Title: Arabidopsis thaliana soluble epoxide hydrolase (At3g51000) [AT3G51000]

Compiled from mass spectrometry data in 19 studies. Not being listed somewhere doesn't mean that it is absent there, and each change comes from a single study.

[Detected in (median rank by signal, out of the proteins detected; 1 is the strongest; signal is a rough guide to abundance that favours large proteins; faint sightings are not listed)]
* root | #1600 of 7100 (4 studies, 1300 to 3700)
* cell suspension culture | #1400 of 4800 (1 study)
* shoot | #1800 of 6100 (2 studies, 1500 to 2100)
* cultured cells | #1700 of 4700 (2 studies, 1400 to 2000)
* leaf epidermis (Arabidopsis thaliana with Fusarium graminearum) | #1500 of 3600 (1 study)
* leaf epidermis | #1700 of 3700 (1 study)
* leaf | #1600 of 3200 (2 studies, 1300 to 1900)
* seedling | #2400 of 6100 (3 studies, 1600 to 2900)
* whole plant | #2200 of 4600 (3 studies, 1900 to 2600)

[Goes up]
* leaves of 28-day-old Arabidopsis thaliana plants; pNHP1 line vs wild type: 1.8-fold (n=3)
* leaves of 28-day-old Arabidopsis thaliana plants; pNHP2 line vs wild type: 1.8-fold (n=3)
* seedlings of Arabidopsis thaliana Col-0; gun1-101 clpc1 double mutant (20 days) vs wild type (11 days): 2.3-fold (n=3)
* seedlings of Arabidopsis thaliana Col-0; 150 mM NaCl for 2 days vs untreated, in Col-0: 3.2-fold (n=3)
* seedlings of Arabidopsis thaliana bes1-D mutant; 150 mM NaCl for 2 days vs untreated, in bes1-D: 5.3-fold (n=3)
* 12-day-old Arabidopsis thaliana seedlings; snap33-1 mutant vs wild type: 1.6-fold (n=3)
* shoots of 14-day-old Arabidopsis thaliana seedlings grown on MS Gelzan plates; proUBQ10::sfGFP-MfnG (OMY-producing) vs wild type: 1.5-fold (n=3)
* Arabidopsis thaliana Col-0 plants; carbon starvation vs control with carbon: 4-fold (n=4)
* Arabidopsis thaliana plants; carbon starvation vs control with carbon, in atg5 knockout: 3.9-fold (n=4)
* Arabidopsis thaliana plants; carbon starvation vs control with carbon, in atg7 knockout: 5.2-fold (n=4)
* Arabidopsis thaliana plants; carbon starvation vs control with carbon, in atg8 nine-gene mutant: 6-fold (n=4)